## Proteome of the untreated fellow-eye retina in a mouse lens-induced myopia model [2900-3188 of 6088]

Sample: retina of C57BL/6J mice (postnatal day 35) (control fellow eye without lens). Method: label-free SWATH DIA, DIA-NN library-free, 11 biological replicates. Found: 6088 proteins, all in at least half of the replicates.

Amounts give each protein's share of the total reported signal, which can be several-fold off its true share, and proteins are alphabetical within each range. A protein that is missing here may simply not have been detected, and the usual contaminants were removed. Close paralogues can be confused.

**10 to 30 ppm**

| gene | protein id | protein |
| --- | --- | --- |
| Aacs | Q9D2R0 | Acetoacetyl-CoA synthetase |
| Abca6 | Q8K441 | ATP-binding cassette sub-family A member 6 |
| Abca7 | Q91V24 | ATP-binding cassette sub-family A member 7 |
| Abcg2 | Q7TMS5 | Broad substrate specificity ATP-binding cassette transporter ABCG2 |
| Abhd11 | Q8K4F5 | sn-1-specific diacylglycerol lipase ABHD11 |
| Abracl | Q4KML4 | Costars family protein ABRACL |
| Acox1 | Q9R0H0 | Peroxisomal acyl-coenzyme A oxidase 1 |
| Acp2 | P24638 | Lysosomal acid phosphatase |
| Acsf3 | Q3URE1 | Malonate--CoA ligase ACSF3, mitochondrial |
| Agfg1 | Q8K2K6 | Arf-GAP domain and FG repeat-containing protein 1 |
| Akap8l | Q9R0L7 | A-kinase anchor protein 8-like |
| Ankmy2 | Q3TPE9 | Ankyrin repeat and MYND domain-containing protein 2 |
| Ankrd33b | Q3U0L2 | Ankyrin repeat domain-containing protein 33B |
| Anxa4 | P97429 | Annexin A4 |
| Ap3s2 | Q8BSZ2 | AP-3 complex subunit sigma-2 |
| Aplp2 | Q06335 | Amyloid beta precursor like protein 2 |
| Aqr | Q8CFQ3 | RNA helicase aquarius |
| Arfgef2 | A2A5R2 | Brefeldin A-inhibited guanine nucleotide-exchange protein 2 |
| Arhgap10 | Q6Y5D8 | Rho GTPase-activating protein 10 |
| Arhgef7 | Q9ES28 | Rho guanine nucleotide exchange factor 7 |
| Arid1b | E9Q4N7 | AT-rich interactive domain-containing protein 1B |
| Aspscr1 | Q8VBT9 | Tether containing UBX domain for GLUT4 |
| Atl2 | Q6PA06 | Atlastin-2 |
| Atp2c1 | Q80XR2 | Calcium-transporting ATPase type 2C member 1 |
| Atrx | Q61687 | Transcriptional regulator ATRX |
| Atxn2 | O70305 | Ataxin-2 |
| B9d1 | Q9R1S0 | B9 domain-containing protein 1 |
| Bcas3 | Q8CCN5 | BCAS3 microtubule associated cell migration factor |
| Bcr | Q6PAJ1 | Breakpoint cluster region protein |
| Bola2 | Q8BGS2 | BolA-like protein 2 |
| Bri3bp | Q8BXV2 | BRI3-binding protein |
| C5 | P06684 | Complement C5 |
| Ccdc6 | D3YZP9 | Coiled-coil domain-containing protein 6 |
| Ccs | Q9WU84 | Copper chaperone for superoxide dismutase |
| Cdc73 | Q8JZM7 | Parafibromin |
| Chid1 | Q922Q9 | Chitinase domain-containing protein 1 |
| Clint1 | Q99KN9 | Clathrin interactor 1 |
| Clip2 | Q9Z0H8 | CAP-Gly domain-containing linker protein 2 |
| Clybl | Q8R4N0 | Citramalyl-CoA lyase, mitochondrial |
| Cnot2 | Q8C5L3 | CCR4-NOT transcription complex subunit 2 |
| Cog2 | Q921L5 | Conserved oligomeric Golgi complex subunit 2 |
| Coro7 | Q9D2V7 | Coronin-7 |
| Cox7a2 | P48771 | Cytochrome c oxidase subunit 7A2, mitochondrial |
| Cox7a2l | Q61387 | Cytochrome c oxidase subunit 7A2-like, mitochondrial |
| Cpeb3 | Q7TN99 | Cytoplasmic polyadenylation element-binding protein 3 |
| Creld1 | Q91XD7 | Protein disulfide isomerase Creld1 |
| Cryzl1 | Q921W4 | Quinone oxidoreductase-like protein 1 |
| Csk | P41241 | Tyrosine-protein kinase CSK |
| Cstf2 | Q8BIQ5 | Cleavage stimulation factor subunit 2 |
| Ctdspl2 | Q8BG15 | CTD small phosphatase-like protein 2 |
| Ctps1 | P70698 | CTP synthase 1 |
| Ctps2 | P70303 | CTP synthase 2 |
| Ctr9 | Q62018 | RNA polymerase-associated protein CTR9 homolog |
| Cyb5a | P56395 | Cytochrome b5 |
| Cyp51a1 | Q8K0C4 | Lanosterol 14-alpha demethylase |
| Dcaf8 | Q8N7N5 | DDB1- and CUL4-associated factor 8 |
| Dcun1d5 | Q9CXV9 | DCN1-like protein 5 |
| Ddx50 | Q99MJ9 | ATP-dependent RNA helicase DDX50 |
| Dennd10 | Q9D8N2 | DENN domain-containing protein 10 |
| Derl1 | Q99J56 | Derlin-1 |
| Derpc | P0CG14 | Decreased expression in renal and prostate cancer protein |
| Dffa | O54786 | DNA fragmentation factor subunit alpha |
| Dis3l2 | Q8CI75 | DIS3-like exonuclease 2 |
| Dmac2l | Q9CRA7 | ATP synthase subunit s, mitochondrial |
| Dmd | P11531 | Dystrophin |
| Dnaja3 | Q99M87 | DnaJ homolog subfamily A member 3, mitochondrial |
| Dpy19l1 | A6X919 | Protein C-mannosyl-transferase DPY19L1 |
| Dtd2 | Q8BHA3 | D-aminoacyl-tRNA deacylase 2 |
| Dync2h1 | Q45VK7 | Cytoplasmic dynein 2 heavy chain 1 |
| Dyrk1a | Q61214 | Dual specificity tyrosine-phosphorylation-regulated kinase 1A |
| Eci2 | Q9WUR2 | Enoyl-CoA delta isomerase 2 |
| Emc3 | Q99KI3 | ER membrane protein complex subunit 3 |
| Epb41l1 | Q9Z2H5 | Band 4.1-like protein 1 |
| Epdr1 | Q99M71 | Mammalian ependymin-related protein 1 |
| Epn2 | Q8CHU3 | Epsin-2 |
| Eps8 | Q08509 | Epidermal growth factor receptor kinase substrate 8 |
| Ergic3 | Q9CQE7 | Endoplasmic reticulum-Golgi intermediate compartment protein 3 |
| Exosc4 | Q921I9 | Exosome complex component RRP41 |
| Exosc9 | Q9JHI7 | Exosome complex component RRP45 |
| Fam120b | Q6RI63 | Constitutive coactivator of peroxisome proliferator-activated receptor gamma |
| Fam234b | Q8BYI8 | Protein FAM234B |
| Fam241b | Q9D882 | Protein FAM241B |
| Fiz1 | Q9WTJ4 | Flt3-interacting zinc finger protein 1 |
| Fnbp1 | Q80TY0 | Formin-binding protein 1 |
| Fntb | Q8K2I1 | Protein farnesyltransferase subunit beta |
| Gatd1 | Q8BFQ8 | Glutamine amidotransferase-like class 1 domain-containing protein 1 |
| Gba2 | Q69ZF3 | Non-lysosomal glucosylceramidase |
| Gfpt1 | P47856 | Glutamine--fructose-6-phosphate aminotransferase [isomerizing] 1 |
| Gldc | Q91W43 | Glycine dehydrogenase (decarboxylating), mitochondrial |
| Gmds | Q8K0C9 | GDP-mannose 4,6 dehydratase |
| Gmeb2 | P58929 | Glucocorticoid modulatory element-binding protein 2 |
| Gmpr | Q9DCZ1 | GMP reductase 1 |
| Gnai3 | Q9DC51 | Guanine nucleotide-binding protein G(i) subunit alpha-3 |
| Gns | Q8BFR4 | N-acetylglucosamine-6-sulfatase |
| Golga7 | Q91W53 | Golgin subfamily A member 7 |
| Gria2 | P23819 | Glutamate receptor 2 |
| Grid2 | Q61625 | Glutamate receptor ionotropic, delta-2 |
| Grm2 | Q14BI2 | Metabotropic glutamate receptor 2 |
| Grtp1 | Q9D3N8 | Growth hormone-regulated TBC protein 1 |
| Gtf3c5 | Q8R2T8 | General transcription factor 3C polypeptide 5 |
| Gtpbp4 | Q99ME9 | GTP-binding protein 4 |
| Hars2 | Q99KK9 | Histidine--tRNA ligase, mitochondrial |
| Hdac11 | Q91WA3 | Histone deacetylase 11 |
| Hdac6 | Q9Z2V5 | Protein deacetylase HDAC6 |
| Hip1r | Q9JKY5 | Huntingtin-interacting protein 1-related protein |
| Hmg20a | Q9DC33 | High mobility group protein 20A |
| Homer1 | Q9Z2Y3 | Homer protein homolog 1 |
| Hspa12b | Q9CZJ2 | Heat shock 70 kDa protein 12B |
| Hspa2 | P17156 | Heat shock-related 70 kDa protein 2 |
| Inpp4b | Q6P1Y8 | Type II inositol 3,4-bisphosphate 4-phosphatase |
| Inpp5f | Q8CDA1 | Phosphatidylinositide phosphatase SAC2 |
| Iscu | Q9D7P6 | Iron-sulfur cluster assembly enzyme ISCU |
| Kcnip4 | Q6PHZ8 | Kv channel-interacting protein 4 |
| Kctd15 | Q8K0E1 | BTB/POZ domain-containing protein KCTD15 |
| Kiaa1549 | Q68FD9 | UPF0606 protein KIAA1549 |
| Kif20b | Q80WE4 | Kinesin-like protein KIF20B |
| Kif3b | Q61771 | Kinesin-like protein KIF3B |
| L2hgdh | Q91YP0 | L-2-hydroxyglutarate dehydrogenase, mitochondrial |
| Lage3 | Q9CR70 | EKC/KEOPS complex subunit Lage3 |
| Lamb2 | Q61292 | Laminin subunit beta-2 |
| Larp1 | Q6ZQ58 | La-related protein 1 |
| Letm1 | Q9Z2I0 | Mitochondrial proton/calcium exchanger protein |
| Limch1 | Q3UH68 | LIM and calponin homology domains-containing protein 1 |
| Lnpep | Q8C129 | Leucyl-cystinyl aminopeptidase |
| Lrrc40 | Q9CRC8 | Leucine-rich repeat-containing protein 40 |
| Lrrc4b | P0C192 | Leucine-rich repeat-containing protein 4B |
| Ly6h | Q9WUC3 | Lymphocyte antigen 6H |
| Mbd3 | Q9Z2D8 | Methyl-CpG-binding domain protein 3 |
| Mccc1 | Q99MR8 | Methylcrotonoyl-CoA carboxylase subunit alpha, mitochondrial |
| Mcee | Q9D1I5 | Methylmalonyl-CoA epimerase, mitochondrial |
| Mettl14 | Q3UIK4 | N(6)-adenosine-methyltransferase non-catalytic subunit METTL14 |
| Mettl3 | Q8C3P7 | N(6)-adenosine-methyltransferase catalytic subunit METTL3 |
| Mfap1a/Mfap1b | C0HKD8 | Microfibrillar-associated protein 1A |
| Mia2 | Q91ZV0 | Melanoma inhibitory activity protein 2 |
| Mia3 | Q8BI84 | Transport and Golgi organization protein 1 homolog |
| Micu1 | Q8VCX5 | Calcium uptake protein 1, mitochondrial |
| Micu3 | Q9CTY5 | Calcium uptake protein 3, mitochondrial |
| Mkln1 | O89050 | Muskelin |
| Mpdz | Q8VBX6 | Multiple PDZ domain protein |
| Mpp1 | P70290 | 55 kDa erythrocyte membrane protein |
| Mri1 | Q9CQT1 | Methylthioribose-1-phosphate isomerase |
| Mrpl47 | Q8K2Y7 | Large ribosomal subunit protein uL29m |
| Mrpl55 | Q9CZ83 | Large ribosomal subunit protein mL55 |
| Mrps24 | Q9CQV5 | Small ribosomal subunit protein uS3m |
| Mrps27 | Q8BK72 | Small ribosomal subunit protein mS27 |
| Mrrf | Q9D6S7 | Ribosome-recycling factor, mitochondrial |
| mt-Nd2 | P03893 | NADH-ubiquinone oxidoreductase chain 2 |
| Mtss2 | Q6P9S0 | Protein MTSS 2 |
| Myl1 | P05977 | Myosin light chain 1/3, skeletal muscle isoform |
| Mylk | Q6PDN3 | Myosin light chain kinase, smooth muscle |
| Naa50 | Q6PGB6 | N-alpha-acetyltransferase 50 |
| Nanp | Q9CPT3 | N-acylneuraminate-9-phosphatase |
| Ncan | P55066 | Neurocan core protein |
| Nck1 | Q99M51 | SH2/SH3 adapter protein Nck1 |
| Ncoa1 | P70365 | Nuclear receptor coactivator 1 |
| Ndufaf1 | Q9CWX2 | Complex I intermediate-associated protein 30, mitochondrial |
| Ndufaf3 | Q9JKL4 | NADH dehydrogenase [ubiquinone] 1 alpha subcomplex assembly factor 3 |
| Nfya | P23708 | Nuclear transcription factor Y subunit alpha |
| Nid1 | P10493 | Nidogen-1 |
| Npepl1 | Q6NSR8 | Probable aminopeptidase NPEPL1 |
| Nphp1 | Q9QY53 | Nephrocystin-1 |
| Nsun2 | Q1HFZ0 | RNA cytosine C(5)-methyltransferase NSUN2 |
| Nt5c3a | Q9D020 | Cytosolic 5'-nucleotidase 3A |
| Nt5c3b | Q3UFY7 | 7-methylguanosine phosphate-specific 5'-nucleotidase |
| Nt5dc3 | Q3UHB1 | 5'-nucleotidase domain-containing protein 3 |
| Numbl | O08919 | Numb-like protein |
| Nup133 | Q8R0G9 | Nuclear pore complex protein Nup133 |
| Nup210 | Q9QY81 | Nuclear pore membrane glycoprotein 210 |
| Nup88 | Q8CEC0 | Nuclear pore complex protein Nup88 |
| Nxnl1 | Q8VC33 | Nucleoredoxin-like protein 1 |
| Osbp2 | Q5QNQ6 | Oxysterol-binding protein 2 |
| Osbpl9 | A2A8Z1 | Oxysterol-binding protein-related protein 9 |
| Pam16 | Q9CQV1 | Mitochondrial import inner membrane translocase subunit TIM16 |
| Parn | Q8VDG3 | Poly(A)-specific ribonuclease PARN |
| Pde3a | Q9Z0X4 | cGMP-inhibited 3',5'-cyclic phosphodiesterase 3A |
| Pdk3 | Q922H2 | [Pyruvate dehydrogenase (acetyl-transferring)] kinase isozyme 3, mitochondrial |
| Pdzd11 | Q9CZG9 | PDZ domain-containing protein 11 |
| Pi4k2a | Q2TBE6 | Phosphatidylinositol 4-kinase type 2-alpha |
| Pigk | Q9CXY9 | GPI-anchor transamidase |
| Plcd3 | Q8K2J0 | 1-phosphatidylinositol 4,5-bisphosphate phosphodiesterase delta-3 |
| Pnkp | Q9JLV6 | Bifunctional polynucleotide phosphatase/kinase |
| Poc5 | Q9DBS8 | Centrosomal protein POC5 |
| Pold2 | O35654 | DNA polymerase delta subunit 2 |
| Polr2h | Q923G2 | DNA-directed RNA polymerases I, II, and III subunit RPABC3 |
| Porcn | Q9JJJ7 | Protein-serine O-palmitoleoyltransferase porcupine |
| Ppef2 | O35385 | Serine/threonine-protein phosphatase with EF-hands 2 |
| Prdx4 | O08807 | Peroxiredoxin-4 |
| Prex1 | Q69ZK0 | Phosphatidylinositol 3,4,5-trisphosphate-dependent Rac exchanger 1 protein |
| Prkg1 | P0C605 | cGMP-dependent protein kinase 1 |
| Prpf40b | Q80W14 | Pre-mRNA-processing factor 40 homolog B |
| Prune1 | Q8BIW1 | Exopolyphosphatase PRUNE1 |
| Psmg1 | Q9JK23 | Proteasome assembly chaperone 1 |
| Ptpn2 | Q06180 | Tyrosine-protein phosphatase non-receptor type 2 |
| Ptpn23 | Q6PB44 | Tyrosine-protein phosphatase non-receptor type 23 |
| Ptprf | A2A8L5 | Receptor-type tyrosine-protein phosphatase F |
| Ptprk | P35822 | Receptor-type tyrosine-protein phosphatase kappa |
| Q80X32 | Q80X32 | UPF0461 protein C5orf24 homolog |
| Q8VE95 | Q8VE95 | UPF0598 protein C8orf82 homolog |
| Q91V76 | Q91V76 | Ester hydrolase C11orf54 homolog |
| Rab12 | P35283 | Ras-related protein Rab-12 |
| Rab30 | Q923S9 | Ras-related protein Rab-30 |
| Rab3ip | Q68EF0 | Rab-3A-interacting protein |
| Rab4a | P56371 | Ras-related protein Rab-4A |
| Rabggtb | P53612 | Geranylgeranyl transferase type-2 subunit beta |
| Rabl6 | Q5U3K5 | Rab-like protein 6 |
| Rbm27 | Q5SFM8 | RNA-binding protein 27 |
| Rcn2 | Q8BP92 | Reticulocalbin-2 |
| Rcor1 | Q8CFE3 | REST corepressor 1 |
| Rcor3 | Q6PGA0 | REST corepressor 3 |
| Reep2 | Q8VCD6 | Receptor expression-enhancing protein 2 |
| Rhoc | Q62159 | Rho-related GTP-binding protein RhoC |
| Rnf214 | Q8BFU3 | RING finger protein 214 |
| Rnf220 | Q6PDX6 | E3 ubiquitin-protein ligase Rnf220 |
| Rnf40 | Q3U319 | E3 ubiquitin-protein ligase BRE1B |
| Rp2 | Q9EPK2 | Protein XRP2 |
| Rrbp1 | Q99PL5 | Ribosome-binding protein 1 |
| Rtn4ip1 | Q924D0 | NAD(P)H oxidoreductase RTN4IP1, mitochondrial |
| Sap30bp | Q02614 | SAP30-binding protein |
| Sec14l1 | A8Y5H7 | SEC14-like protein 1 |
| Seh1l | Q8R2U0 | Nucleoporin SEH1 |
| Serpinh1 | P19324 | Serpin H1 |
| Sh3glb1 | Q9JK48 | Endophilin-B1 |
| Shpk | Q9D5J6 | Sedoheptulokinase |
| Slc12a2 | P55012 | Solute carrier family 12 member 2 |
| Slc12a6 | Q924N4 | Solute carrier family 12 member 6 |
| Slc25a23 | Q6GQS1 | Mitochondrial adenyl nucleotide antiporter SLC25A23 |
| Slc25a32 | Q8BMG8 | Solute carrier family 25 member 32 |
| Slc25a51 | Q5HZI9 | Mitochondrial nicotinamide adenine dinucleotide transporter SLC25A51 |
| Slc38a1 | Q8K2P7 | Sodium-coupled neutral amino acid symporter 1 |
| Slc5a7 | Q8BGY9 | High affinity choline transporter 1 |
| Slx4 | Q6P1D7 | Structure-specific endonuclease subunit SLX4 |
| Smad2 | Q62432 | Mothers against decapentaplegic homolog 2 |
| Smim8 | Q9CQQ0 | Small integral membrane protein 8 |
| Sntb2 | Q61235 | Beta-2-syntrophin |
| Snx15 | Q91WE1 | Sorting nexin-15 |
| Sort1 | Q6PHU5 | Sortilin |
| Sparc | P07214 | SPARC |
| Srgap2 | Q91Z67 | SLIT-ROBO Rho GTPase-activating protein 2 |
| Ssu72 | Q9CY97 | RNA polymerase II subunit A C-terminal domain phosphatase SSU72 |
| Stat1 | P42225 | Signal transducer and activator of transcription 1 |
| Sts | P50427 | Steryl-sulfatase |
| Stx8 | O88983 | Syntaxin-8 |
| Stxbp3 | Q60770 | Syntaxin-binding protein 3 |
| Sun2 | Q8BJS4 | SUN domain-containing protein 2 |
| Supv3l1 | Q80YD1 | ATP-dependent RNA helicase SUPV3L1, mitochondrial |
| Syne1 | Q6ZWR6 | Nesprin-1 |
| Synj2bp | Q9D6K5 | Synaptojanin-2-binding protein |
| Tango2 | P54797 | Transport and Golgi organization 2 homolog |
| Tbc1d13 | Q8R3D1 | TBC1 domain family member 13 |
| Tbcd | Q8BYA0 | Tubulin-specific chaperone D |
| Tbrg4 | Q91YM4 | FAST kinase domain-containing protein 4 |
| Tdg | P56581 | G/T mismatch-specific thymine DNA glycosylase |
| Terf2 | O35144 | Telomeric repeat-binding factor 2 |
| Tex264 | E9Q137 | Testis-expressed protein 264 homolog |
| Thoc2 | B1AZI6 | THO complex subunit 2 |
| Timm13 | P62075 | Mitochondrial import inner membrane translocase subunit Tim13 |
| Tmem160 | Q9D938 | Transmembrane protein 160 |
| Tmem254 | P0DN89 | Transmembrane protein 254 |
| Tmem43 | Q9DBS1 | Transmembrane protein 43 |
| Tnpo2 | Q99LG2 | Transportin-2 |
| Tomm40l | Q9CZR3 | Mitochondrial import receptor subunit TOM40B |
| Tp53rkb | Q99PW4 | EKC/KEOPS complex subunit Tp53rkb |
| Trappc13 | Q3TIR1 | Trafficking protein particle complex subunit 13 |
| Trappc2 | Q9CQP2 | Trafficking protein particle complex subunit 2 |
| Trappc9 | Q3U0M1 | Trafficking protein particle complex subunit 9 |
| Trir | Q9D735 | Telomerase RNA component interacting RNase |
| Trmt5 | Q9D0C4 | tRNA (guanine(37)-N(1))-methyltransferase |
| Trpm1 | Q2TV84 | Transient receptor potential cation channel subfamily M member 1 |
| Ttc3 | O88196 | E3 ubiquitin-protein ligase TTC3 |
| Ttc9 | Q3V038 | Tetratricopeptide repeat protein 9A |
| Tut4 | B2RX14 | Terminal uridylyltransferase 4 |
| Uba5 | Q8VE47 | Ubiquitin-like modifier-activating enzyme 5 |
| Ube2r2 | Q6ZWZ2 | Ubiquitin-conjugating enzyme E2 R2 |
| Upf2 | A2AT37 | Regulator of nonsense transcripts 2 |
| Uprt | B1AVZ0 | Uracil phosphoribosyltransferase homolog |
| Vma12 | Q5SYH2 | Vacuolar ATPase assembly protein VMA12 |
| Vps18 | Q8R307 | Vacuolar protein sorting-associated protein 18 homolog |
| Vps33b | P59016 | Vacuolar protein sorting-associated protein 33B |
| Wdr12 | Q9JJA4 | Ribosome biogenesis protein WDR12 |
| Wdr54 | Q9R0D8 | WD repeat-containing protein 54 |
| Wnk2 | Q3UH66 | Serine/threonine-protein kinase WNK2 |
| Xab2 | Q9DCD2 | Pre-mRNA-splicing factor SYF1 |
| Yipf3 | Q3UDR8 | Protein YIPF3 |
| Zc3h14 | Q8BJ05 | Zinc finger CCCH domain-containing protein 14 |
| Zdhhc17 | Q80TN5 | Palmitoyltransferase ZDHHC17 |
| Zfyve1 | Q810J8 | Zinc finger FYVE domain-containing protein 1 |
| Zmiz1 | Q6P1E1 | Zinc finger MIZ domain-containing protein 1 |
| Znf740 | Q6NZQ6 | Zinc finger protein 740 |
| Znf787 | Q8BIF9 | Zinc finger protein 787 |